## LPS 20:0

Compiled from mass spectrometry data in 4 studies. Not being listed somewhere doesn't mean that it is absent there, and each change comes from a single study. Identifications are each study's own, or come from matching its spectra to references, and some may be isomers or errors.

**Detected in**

- intestinal lumen (Homo sapiens) | 1 study
- stool (Homo sapiens) | 1 study
- feces (Homo sapiens) | 1 study
- small intestine (Mus musculus) | 1 study
- cerebral cortex (Mus musculus) | 1 study